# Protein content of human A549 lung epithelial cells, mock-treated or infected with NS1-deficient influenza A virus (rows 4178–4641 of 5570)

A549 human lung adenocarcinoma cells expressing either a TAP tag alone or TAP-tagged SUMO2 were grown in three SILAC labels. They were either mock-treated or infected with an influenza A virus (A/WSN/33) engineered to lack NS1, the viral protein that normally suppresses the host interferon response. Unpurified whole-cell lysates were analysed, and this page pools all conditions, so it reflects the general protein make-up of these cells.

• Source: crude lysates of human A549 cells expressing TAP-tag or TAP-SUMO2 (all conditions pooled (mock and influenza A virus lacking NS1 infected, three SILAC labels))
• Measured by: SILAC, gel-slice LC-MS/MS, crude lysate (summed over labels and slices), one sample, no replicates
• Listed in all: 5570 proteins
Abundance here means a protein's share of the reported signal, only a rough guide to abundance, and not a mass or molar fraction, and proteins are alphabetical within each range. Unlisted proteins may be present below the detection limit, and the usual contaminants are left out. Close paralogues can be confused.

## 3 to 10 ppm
• ABL2
• ACSS2
• ALAD
• ALDH5A1
• ALKBH2
• AP4E1
• ARHGEF28
• ARHGEF40
• BCAR3
• BLOC1S1
• BRD3
• C18orf21
• C2CD5
• C2orf49
• C3orf38
• CBR4
• CCDC134
• CCDC90B
• CDCA8
• CDK13
• CEP41
• CERT1
• CFDP1
• CHAF1B
• CHCHD1
• CHCHD5
• CHD2
• COA1
• COIL
• COMMD6
• COMTD1
• COX14
• DHRS11
• DHRSX
• DOCK9
• DPCD
• DTWD2
• DUS3L
• EDRF1
• EEF1AKMT2
• EFR3A
• EIF2AK4
• ELP6
• EMC6
• EMC9
• ENY2
• FAM118B
• FAM20B
• FBXO17
• FYCO1
• GATAD2B
• GHITM
• GIT2
• GM2A
• GMDS
• GNL1
• GNL3L
• GOLM2
• GPATCH4
• GRAMD1B
• HIGD2A
• HSF1
• ICMT
• INTS4
• JUNB
• KIAA1671
• KIF1B
• LENG8
• LLGL2
• LOXL2
• LRP1
• LRRFIP2
• LSM7
• LZTFL1
• MAPK8/MAPK10
• MAPK9
• MAPKAPK2
• MASTL
• MBLAC2
• MFAP1
• MFSD10
• MICAL2
• MMTAG2
• MRPL50
• MRPS21
• MT-ND2
• MTX3
• NABP2
• NADK2
• NDUFAF5
• NDUFV3
• NELFA
• NFYC
• NIPA1
• NOA1
• NOL8
• NOMO2/NOMO3
• NOP10
• NUDT8
• PCBD2
• PHLDB2
• PIGU
• PLAUR
• PLK1
• PNKP
• PNPLA4
• POLR2J/POLR2J3/POLR2J2
• POLR2L
• POLR3B
• POM121C
• PPHLN1
• PPP2R1B
• PRCC
• PRRC2B
• PSEN1
• RAB31
• RALGAPB
• RANBP9
• RBPMS
• RCE1
• REEP4
• REPS1
• RIOK1
• RNF126
• RTL8C/RTL8A/RTL8B
• SACS
• SFT2D3
• SGF29
• SLC1A4
• SLC27A4
• SLC38A10
• SLC7A11
• SMYD3
• SNUPN
• SNX8
• SPINDOC
• SPINT2
• STAG1
• STARD7
• STK3
• TAF10
• TCIRG1
• TEFM
• THEM4
• TIMM8B
• TMEM223
• TOMM7
• TPPP
• TRAPPC8
• TRIM3
• TUBGCP6
• TXNL4B
• UBE2J1
• UBR7
• UHRF2
• UNC93B1
• UQCC2
• USP18
• USP32
• VPS26B
• VPS33A
• VPS36
• VPS37B
• VTI1A
• WASHC2A
• WDR48
• XIAP
• XPNPEP3
• ZBTB8OS
• ZNF346
• ZNF512
• ZNF646
• ZNRF2

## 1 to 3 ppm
• ABCB6
• ACAP2
• ACP2
• ACTN2
• AFAP1L2
• AIRIM
• AKAP10
• AKAP8L
• AP5S1
• APC
• ARHGEF12
• ARID4B
• ARL5B
• ARL6IP6
• ARSL
• ASAP2
• ASH2L
• ATP6V0D2
• ATR
• BAD
• BCKDHB
• BCL7A
• BORCS7
• BRD4
• C15orf40
• C3orf33
• CALCOCO2
• CAMK2G
• CBL
• CCNK
• CD55
• CD70
• CDIN1
• CGAS
• CHM
• CHMP7
• CISD3
• CKS1B
• CLASRP
• CLCC1
• CLDN1
• CLN3
• CNEP1R1
• CNOT2
• COG2
• COQ8B
• CPTP
• CST3
• CYSTM1
• DCUN1D3
• DDX28
• DERPC
• DHPS
• DLGAP5
• DNAJC19
• DTD2
• EHD3
• ELP4
• ELP5
• EPHB4
• EPM2AIP1
• ERCC3
• FAIM
• FAM107B
• FAM120C
• FAM210A
• FAS
• FBXO6
• FERMT1
• GABPA
• GAN
• GET1
• GGA3
• GHDC
• GLIPR2
• GNPDA2
• GOLIM4
• GPATCH8
• GPRC5C
• GTF2A1
• GTF2H1
• GTF2H3
• H6PD
• HAUS1
• HDAC3
• HMCES
• HMGA2
• HMGN1
• HPS3
• HPS6
• HSPB8
• HYPK
• IFT74
• INPP1
• INPP4B
• INTS11
• INTS5
• ISCA1
• ISCA2
• ITPRIP
• IVD
• KIF14
• KIN
• KTI12
• LDLR
• LDLRAP1
• LHPP
• LIMA1
• LPCAT3
• LSM4
• LYN/HCK
• MAZ
• MB
• MCAT
• MCCC1
• MCEE
• MCFD2
• MED11
• MED16
• MED27
• MED28
• MED30
• MED6
• MED8
• METTL2B/METTL2A
• MFSD3
• MITD1
• MKLN1
• MKRN2
• MOB2
• MOB4
• MORC2
• MPC2
• MPHOSPH8
• MPV17
• MRGBP
• MRPL33
• MRPL55
• MRPS14
• MT2A/MT1X/MT1G
• MTIF3
• MVB12A
• MYL6B
• NAA16
• NAA30
• NDUFB1
• NDUFS6
• NEDD4L
• NFYB
• NGRN
• NKIRAS1
• NME7
• NRDE2
• NRG1
• NRM
• NSUN4
• NT5DC3
• NTHL1
• NUP58
• NXT2
• OAS2
• OGFOD1
• ORC2
• OTUD4
• PARL
• PASK
• PDE8A
• PEX16
• PGGT1B
• PHC2
• PHF3
• PHLDA2
• PINX1/SOX7
• PLAAT3
• PLPP1
• PLPP6
• POLG
• POLR2K
• POLR3A
• PPOX
• PPP1R18
• PRAG1
• PRR12
• PSMG4
• PTCD2
• PTGFRN
• PTPMT1
• PTPN2
• PXDNL
• PXMP2
• RANBP6
• RANGRF
• RAPGEF2
• RINT1
• RIOX1
• RNF121
• RNF14
• RP9
• RPAIN
• RPP14
• RPS6KA4
• RPS6KA5
• RPS6KB1
• RRP36
• SAP130
• SBF1
• SCFD2
• SCML2
• SELENOT
• SENP3
• SERPINE2
• SETDB1
• SHANK2
• SLC12A4/SLC12A6
• SLC25A17
• SLC25A19
• SLC25A32
• SLC25A40
• SLC35B2
• SLC35E1
• SLC67A1
• SNX17
• SNX24
• SP1
• SPATA20
• SPATS2
• STAMBPL1
• STK11IP
• SYVN1
• SZRD1
• TAF2
• TAF5
• TAF9B
• TANGO6
• TAP2
• TBC1D23
• TBC1D24
• TDRP
• TERF2
• TFCP2
• TIMM10
• TJP2
• TLE5
• TLK1
• TMEM160
• TMEM209
• TMX4
• TOM1
• TOPBP1
• TRAPPC2L
• TRAPPC9
• TRIM21
• TRIM32
• TRIM59
• TRIOBP
• TRPT1
• TSC22D1
• TTYH3
• TXNDC15
• TXNL4A
• UBAC1
• UBQLN4
• UBR1
• ULK1
• UNC119
• UPF3B
• USP16
• USP36
• VPS26C
• VPS39
• WDFY1
• WDR45
• WFS1
• WIZ
• WRAP53
• WTAP
• XRCC4
• YAE1
• YIF1B
• YME1L1
• ZC2HC1A
• ZC3H7A
• ZC3HC1
• ZCRB1
• ZFP91
• ZMYM4
• ZMYND8
• ZNF592
• ZNF609
• ZNF740
• ZWINT